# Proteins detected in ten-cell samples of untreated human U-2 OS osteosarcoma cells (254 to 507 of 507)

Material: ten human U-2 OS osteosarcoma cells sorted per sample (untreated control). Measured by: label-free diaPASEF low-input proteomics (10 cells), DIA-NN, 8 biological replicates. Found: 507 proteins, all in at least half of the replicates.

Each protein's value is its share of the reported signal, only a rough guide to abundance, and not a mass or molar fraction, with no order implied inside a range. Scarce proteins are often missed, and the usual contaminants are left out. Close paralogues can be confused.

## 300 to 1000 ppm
* ACOX1 – Peroxisomal acyl-coenzyme A oxidase 1 [Q15067]
* AGPS – Alkyldihydroxyacetonephosphate synthase, peroxisomal [O00116]
* AK2 – Adenylate kinase 2, mitochondrial [P54819]
* ALDH1B1 – Aldehyde dehydrogenase X, mitochondrial [P30837]
* ALDH2 – Aldehyde dehydrogenase, mitochondrial [P05091]
* ALYREF – THO complex subunit 4 [Q86V81]
* ANXA1 – Annexin A1 [P04083]
* ASPH – Aspartyl/asparaginyl beta-hydroxylase [Q12797]
* ATP5PB – ATP synthase peripheral stalk subunit b, mitochondrial [P24539]
* AXL – Tyrosine-protein kinase receptor UFO [P30530]
* CALR – Calreticulin [P27797]
* CANX – Calnexin [P27824]
* CFL1 – Cofilin-1 [P23528]
* COL1A1 – Collagen alpha-1(I) chain [P02452]
* CTNNA1 – Catenin alpha-1 [P35221]
* CTNNB1 – Catenin beta-1 [P35222]
* CTNND1 – Catenin delta-1 [O60716]
* CTSD – Cathepsin D [P07339]
* DCAF13 – DDB1- and CUL4-associated factor 13 [Q9NV06]
* DDX18 – ATP-dependent RNA helicase DDX18 [Q9NVP1]
* DDX27 – Probable ATP-dependent RNA helicase DDX27 [Q96GQ7]
* DDX47 – Probable ATP-dependent RNA helicase DDX47 [Q9H0S4]
* DECR1 – 2,4-dienoyl-CoA reductase [(3E)-enoyl-CoA-producing], mitochondrial [Q16698]
* DERL1 – Derlin-1 [Q9BUN8]
* DNAJC19 – Mitochondrial import inner membrane translocase subunit TIM14 [Q96DA6]
* EBNA1BP2 – Probable rRNA-processing protein EBP2 [Q99848]
* ECH1 – Delta(3,5)-Delta(2,4)-dienoyl-CoA isomerase, mitochondrial [Q13011]
* EEF1D – Elongation factor 1-delta [P29692]
* EEF1G – Elongation factor 1-gamma [P26641]
* EIF4A1 – Eukaryotic initiation factor 4A-I [P60842]
* ENO1 – Alpha-enolase [P06733]
* ERP44 – Endoplasmic reticulum resident protein 44 [Q9BS26]
* ESYT1 – Extended synaptotagmin-1 [Q9BSJ8]
* FH – Fumarate hydratase, mitochondrial [P07954]
* GLUD1 – Glutamate dehydrogenase 1, mitochondrial [P00367]
* GNS – N-acetylglucosamine-6-sulfatase [P15586]
* GSN – Gelsolin [P06396]
* HINT2 – Adenosine 5'-monophosphoramidase HINT2 [Q9BX68]
* HNRNPDL/HNRNPD – Heterogeneous nuclear ribonucleoprotein D-like [O14979]
* HNRNPK – Heterogeneous nuclear ribonucleoprotein K [P61978]
* HNRNPUL2 – Heterogeneous nuclear ribonucleoprotein U-like protein 2 [Q1KMD3]
* HSD17B10 – 3-hydroxyacyl-CoA dehydrogenase type-2 [Q99714]
* HSPA1A/HSPA1B – Heat shock 70 kDa protein 1A [P0DMV8]
* IARS2 – Isoleucine--tRNA ligase, mitochondrial [Q9NSE4]
* IDH3A – Isocitrate dehydrogenase [NAD] subunit alpha, mitochondrial [P50213]
* IGF2BP2 – Insulin-like growth factor 2 mRNA-binding protein 2 [Q9Y6M1]
* KRT18 – Keratin, type I cytoskeletal 18 [P05783]
* KRT8 – Keratin, type II cytoskeletal 8 [P05787]
* KTN1 – Kinectin [Q86UP2]
* LDHB – L-lactate dehydrogenase B chain [P07195]
* LETM1 – Mitochondrial proton/calcium exchanger protein [O95202]
* MRPL13 – Large ribosomal subunit protein uL13m [Q9BYD1]
* MRPL17 – Large ribosomal subunit protein bL17m [Q9NRX2]
* MRPL39 – Large ribosomal subunit protein mL39 [Q9NYK5]
* MTCH2 – Mitochondrial carrier homolog 2 [Q9Y6C9]
* NCL – Nucleolin [P19338]
* NCLN – BOS complex subunit NCLN [Q969V3]
* NOC3L – Nucleolar complex protein 3 homolog [Q8WTT2]
* NOMO3/NOMO1/NOMO2 – BOS complex subunit NOMO3 [P69849]
* NOP56 – Nucleolar protein 56 [O00567]
* NOP58 – Nucleolar protein 58 [Q9Y2X3]
* P4HA1 – Prolyl 4-hydroxylase subunit alpha-1 [P13674]
* PABPC1 – Polyadenylate-binding protein 1 [P11940]
* PGAM5 – Serine/threonine-protein phosphatase PGAM5, mitochondrial [Q96HS1]
* PGK1 – Phosphoglycerate kinase 1 [P00558]
* PLOD2 – Procollagen-lysine,2-oxoglutarate 5-dioxygenase 2 [O00469]
* PRPF8 – Pre-mRNA-processing-splicing factor 8 [Q6P2Q9]
* PSIP1 – PC4 and SFRS1-interacting protein [O75475]
* RPL10 – Large ribosomal subunit protein uL16 [P27635]
* RPL13A – Large ribosomal subunit protein uL13 [P40429]
* RPL30 – Large ribosomal subunit protein eL30 [P62888]
* RPL34 – Large ribosomal subunit protein eL34 [P49207]
* RPL35A – Large ribosomal subunit protein eL33 [P18077]
* RPL9 – Large ribosomal subunit protein uL6 [P32969]
* RPLP0 – Large ribosomal subunit protein uL10 [P05388]
* RPN2 – Dolichyl-diphosphooligosaccharide--protein glycosyltransferase subunit 2 [P04844]
* RPS13 – Small ribosomal subunit protein uS15 [P62277]
* RPS16 – Small ribosomal subunit protein uS9 [P62249]
* RPS3 – Small ribosomal subunit protein uS3 [P23396]
* RPS3A – Small ribosomal subunit protein eS1 [P61247]
* RPS4Y1/RPS4X – Small ribosomal subunit protein eS4, Y isoform 1 [P22090]
* RPS5 – Small ribosomal subunit protein uS7 [P46782]
* RRBP1 – Ribosome-binding protein 1 [Q9P2E9]
* RRP1 – Ribosomal RNA processing protein 1 homolog A [P56182]
* SAFB2/SAFB – Scaffold attachment factor B2 [Q14151]
* SDHA – Succinate dehydrogenase [ubiquinone] flavoprotein subunit, mitochondrial [P31040]
* SEC61B – Protein transport protein Sec61 subunit beta [P60468]
* SLC1A5 – Neutral amino acid transporter B(0) [Q15758]
* SLC25A13 – Electrogenic aspartate/glutamate antiporter SLC25A13, mitochondrial [Q9UJS0]
* SNRNP200 – U5 small nuclear ribonucleoprotein 200 kDa helicase [O75643]
* SNRPD3 – Small nuclear ribonucleoprotein Sm D3 [P62318]
* SNW1 – SNW domain-containing protein 1 [Q13573]
* SON – Protein SON [P18583]
* SPTBN1 – Spectrin beta chain, non-erythrocytic 1 [Q01082]
* SRPRB – Signal recognition particle receptor subunit beta [Q9Y5M8]
* SRRM2 – Serine/arginine repetitive matrix protein 2 [Q9UQ35]
* SRSF10 – Serine/arginine-rich splicing factor 10 [O75494]
* SSRP1 – FACT complex subunit SSRP1 [Q08945]
* THRAP3 – Thyroid hormone receptor-associated protein 3 [Q9Y2W1]
* TIMM50 – Mitochondrial import inner membrane translocase subunit TIM50 [Q3ZCQ8]
* TMED9 – Transmembrane emp24 domain-containing protein 9 [Q9BVK6]
* TMEM109 – Voltage-gated monoatomic cation channel TMEM109 [Q9BVC6]
* TMEM43 – Transmembrane protein 43 [Q9BTV4]
* TMX2 – Thioredoxin-related transmembrane protein 2 [Q9Y320]
* TST – Thiosulfate sulfurtransferase [Q16762]
* TUBB/TUBB4B/TUBB3/… – Tubulin beta chain [P07437]
* UBTF – Nucleolar transcription factor 1 [P17480]
* UQCRB – Cytochrome b-c1 complex subunit 7 [P14927]
* UQCRC2 – Cytochrome b-c1 complex subunit 2, mitochondrial [P22695]
* UQCRQ – Cytochrome b-c1 complex subunit 8 [O14949]
* VAPA – Vesicle-associated membrane protein-associated protein A [Q9P0L0]
* ZNF326 – DBIRD complex subunit ZNF326 [Q5BKZ1]

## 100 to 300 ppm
* A2ML1 – Alpha-2-macroglobulin-like protein 1 [A8K2U0]
* AARS2 – Alanine--tRNA ligase, mitochondrial [Q5JTZ9]
* ACADM – Medium-chain specific acyl-CoA dehydrogenase, mitochondrial [P11310]
* ACIN1 – Apoptotic chromatin condensation inducer in the nucleus [Q9UKV3]
* ACTN1 – Alpha-actinin-1 [P12814]
* ADAR – Double-stranded RNA-specific adenosine deaminase [P55265]
* AFG3L2 – Mitochondrial inner membrane m-AAA protease component AFG3L2 [Q9Y4W6]
* ALDH7A1 – Alpha-aminoadipic semialdehyde dehydrogenase [P49419]
* ALDH9A1 – 4-trimethylaminobutyraldehyde dehydrogenase [P49189]
* ALDOA – Fructose-bisphosphate aldolase A [P04075]
* ANXA4 – Annexin A4 [P09525]
* ANXA5 – Annexin A5 [P08758]
* ATAD3B/ATAD3A – ATPase family AAA domain-containing protein 3B [Q5T9A4]
* ATP5MF – ATP synthase F(0) complex subunit f, mitochondrial [P56134]
* ATP5PD – ATP synthase peripheral stalk subunit d, mitochondrial [O75947]
* ATP6AP1 – V-type proton ATPase subunit S1 [Q15904]
* ATP6V1B2 – V-type proton ATPase subunit B, brain isoform [P21281]
* AUP1 – Lipid droplet-regulating VLDL assembly factor AUP1 [Q9Y679]
* AZGP1 – Zinc-alpha-2-glycoprotein [P25311]
* BMS1 – Ribosome biogenesis protein BMS1 homolog [Q14692]
* CAPN1 – Calpain-1 catalytic subunit [P07384]
* CAPZA2/CAPZA1 – F-actin-capping protein subunit alpha-2 [P47755]
* CCT2 – T-complex protein 1 subunit beta [P78371]
* CCT6A – T-complex protein 1 subunit zeta [P40227]
* CDC5L – Cell division cycle 5-like protein [Q99459]
* COX7A2 – Cytochrome c oxidase subunit 7A2, mitochondrial [P14406]
* CPSF7 – Cleavage and polyadenylation specificity factor subunit 7 [Q8N684]
* CSPG4 – Chondroitin sulfate proteoglycan 4 [Q6UVK1]
* CTSC – Dipeptidyl peptidase 1 [P53634]
* CYB5R3 – NADH-cytochrome b5 reductase 3 [P00387]
* DAD1 – Dolichyl-diphosphooligosaccharide--protein glycosyltransferase subunit DAD1 [P61803]
* DCXR – L-xylulose reductase [Q7Z4W1]
* DDX3X – ATP-dependent RNA helicase DDX3X [O00571]
* DHX15 – ATP-dependent RNA helicase DHX15 [O43143]
* DKC1 – H/ACA ribonucleoprotein complex subunit DKC1 [O60832]
* DLST – Dihydrolipoyllysine-residue succinyltransferase component of 2-oxoglutarate dehydrogenase complex, mitochondrial [P36957]
* DNTTIP2 – Deoxynucleotidyltransferase terminal-interacting protein 2 [Q5QJE6]
* ECI1 – Enoyl-CoA delta isomerase 1, mitochondrial [P42126]
* EFTUD2 – 116 kDa U5 small nuclear ribonucleoprotein component [Q15029]
* ERAL1 – GTPase Era, mitochondrial [O75616]
* ETHE1 – Persulfide dioxygenase ETHE1, mitochondrial [O95571]
* FADS2 – Acyl-CoA 6-desaturase [O95864]
* FKBP10 – Peptidyl-prolyl cis-trans isomerase FKBP10 [Q96AY3]
* FLNB – Filamin-B [O75369]
* G6PD – Glucose-6-phosphate 1-dehydrogenase [P11413]
* GAA – Lysosomal alpha-glucosidase [P10253]
* GADD45GIP1 – Large ribosomal subunit protein mL64 [Q8TAE8]
* GGH – Gamma-glutamyl hydrolase [Q92820]
* GLB1 – Beta-galactosidase [P16278]
* GPD2 – Glycerol-3-phosphate dehydrogenase, mitochondrial [P43304]
* GPX8 – Probable glutathione peroxidase 8 [Q8TED1]
* HLA-A – HLA class I histocompatibility antigen, A alpha chain [P04439]
* HNRNPAB – Heterogeneous nuclear ribonucleoprotein A/B [Q99729]
* IMPDH2 – Inosine-5'-monophosphate dehydrogenase 2 [P12268]
* KPNB1 – Importin subunit beta-1 [Q14974]
* LAP3 – Cytosol aminopeptidase [P28838]
* MCCC2 – Methylcrotonoyl-CoA carboxylase beta chain, mitochondrial [Q9HCC0]
* MOGS – Mannosyl-oligosaccharide glucosidase [Q13724]
* MRPL18 – Large ribosomal subunit protein uL18m [Q9H0U6]
* MRPL23 – Large ribosomal subunit protein uL23m [Q16540]
* MRPL41 – Large ribosomal subunit protein mL41 [Q8IXM3]
* MRPL43 – Large ribosomal subunit protein mL43 [Q8N983]
* MRPL46 – Large ribosomal subunit protein mL46 [Q9H2W6]
* MRPS23 – Small ribosomal subunit protein mS23 [Q9Y3D9]
* MRPS9 – Small ribosomal subunit protein uS9m [P82933]
* MRTO4 – mRNA turnover protein 4 homolog [Q9UKD2]
* MTHFD1L – Monofunctional C1-tetrahydrofolate synthase, mitochondrial [Q6UB35]
* MYH10 – Myosin-10 [P35580]
* NAT10 – RNA cytidine acetyltransferase [Q9H0A0]
* NAXE – NAD(P)H-hydrate epimerase [Q8NCW5]
* NCCRP1 – F-box only protein 50 [Q6ZVX7]
* NDUFA13 – NADH dehydrogenase [ubiquinone] 1 alpha subcomplex subunit 13 [Q9P0J0]
* NIFK – MKI67 FHA domain-interacting nucleolar phosphoprotein [Q9BYG3]
* NIPSNAP1 – Protein NipSnap homolog 1 [Q9BPW8]
* NME2 – Nucleoside diphosphate kinase B [P22392]
* NUP155 – Nuclear pore complex protein Nup155 [O75694]
* OCIAD2 – OCIA domain-containing protein 2 [Q56VL3]
* OXCT1 – Succinyl-CoA:3-ketoacid coenzyme A transferase 1, mitochondrial [P55809]
* PCBP1 – Poly(rC)-binding protein 1 [Q15365]
* PDCD11 – Protein RRP5 homolog [Q14690]
* PDHA1 – Pyruvate dehydrogenase E1 component subunit alpha, somatic form, mitochondrial [P08559]
* PES1 – Pescadillo homolog [O00541]
* PFN1 – Profilin-1 [P07737]
* PLD3 – 5'-3' exonuclease PLD3 [Q8IV08]
* PNN – Pinin [Q9H307]
* POF1B – Protein POF1B [Q8WVV4]
* POR – NADPH--cytochrome P450 reductase [P16435]
* PRDX1 – Peroxiredoxin-1 [Q06830]
* PSMA1 – Proteasome subunit alpha type-1 [P25786]
* PSMA2 – Proteasome subunit alpha type-2 [P25787]
* PSMA6 – Proteasome subunit alpha type-6 [P60900]
* PSMB2 – Proteasome subunit beta type-2 [P49721]
* RAB14 – Ras-related protein Rab-14 [P61106]
* RAB2A – Ras-related protein Rab-2A [P61019]
* RBM39 – RNA-binding protein 39 [Q14498]
* RCC1 – Regulator of chromosome condensation [P18754]
* RDH11 – Retinol dehydrogenase 11 [Q8TC12]
* RPL14 – Large ribosomal subunit protein eL14 [P50914]
* RPL17 – Large ribosomal subunit protein uL22 [P18621]
* RPL35 – Large ribosomal subunit protein uL29 [P42766]
* RPS15A – Small ribosomal subunit protein uS8 [P62244]
* RPS18 – Small ribosomal subunit protein uS13 [P62269]
* RPS24 – Small ribosomal subunit protein eS24 [P62847]
* RPS26 – Small ribosomal subunit protein eS26 [P62854]
* RPSA – Small ribosomal subunit protein uS2 [P08865]
* RRP9 – U3 small nucleolar RNA-interacting protein 2 [O43818]
* SCAMP3 – Secretory carrier-associated membrane protein 3 [O14828]
* SERBP1 – SERPINE1 mRNA-binding protein 1 [Q8NC51]
* SF3B3 – Splicing factor 3B subunit 3 [Q15393]
* SLC7A5 – Large neutral amino acids transporter small subunit 1 [Q01650]
* SMARCA5 – SWI/SNF-related matrix-associated actin-dependent regulator of chromatin subfamily A member 5 [O60264]
* SPTAN1 – Spectrin alpha chain, non-erythrocytic 1 [Q13813]
* STOML2 – Stomatin-like protein 2, mitochondrial [Q9UJZ1]
* SUCLG2 – Succinate--CoA ligase [GDP-forming] subunit beta, mitochondrial [Q96I99]
* SYNJ2BP – Synaptojanin-2-binding protein [P57105]
* TAPBP – Tapasin [O15533]
* TARDBP – TAR DNA-binding protein 43 [Q13148]
* TOMM70 – Mitochondrial import receptor subunit TOM70 [O94826]
* TPI1 – Triosephosphate isomerase [P60174]
* TPP1 – Tripeptidyl-peptidase 1 [O14773]
* TUBB4B – Tubulin beta-4B chain [P68371]
* TXNDC5 – Thioredoxin domain-containing protein 5 [Q8NBS9]
* UGGT1 – UDP-glucose:glycoprotein glucosyltransferase 1 [Q9NYU2]
* UTP18 – U3 small nucleolar RNA-associated protein 18 homolog [Q9Y5J1]
* VDAC3 – Non-selective voltage-gated ion channel VDAC3 [Q9Y277]

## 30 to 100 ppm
* ABHD10 – Palmitoyl-protein thioesterase ABHD10, mitochondrial [Q9NUJ1]
* ACTR3 – Actin-related protein 3 [P61158]
* ARSA – Arylsulfatase A [P15289]
* ATP2A2 – Sarcoplasmic/endoplasmic reticulum calcium ATPase 2 [P16615]
* BCLAF1 – Bcl-2-associated transcription factor 1 [Q9NYF8]
* CCT4 – T-complex protein 1 subunit delta [P50991]
* CDC42 – Cell division control protein 42 homolog [P60953]
* CLPTM1L – Lipid scramblase CLPTM1L [Q96KA5]
* DDX17 – Probable ATP-dependent RNA helicase DDX17 [Q92841]
* IL36G – Interleukin-36 gamma [Q9NZH8]
* MYO1B – Unconventional myosin-Ib [O43795]
* PCYOX1 – Prenylcysteine oxidase 1 [Q9UHG3]
* SNRPE – Small nuclear ribonucleoprotein E [P62304]
* SYNCRIP – Heterogeneous nuclear ribonucleoprotein Q [O60506]
* TOMM40 – Mitochondrial import receptor subunit TOM40 homolog [O96008]
* TPM3 – Tropomyosin alpha-3 chain [P06753]
* YTHDC1 – YTH domain-containing protein 1 [Q96MU7]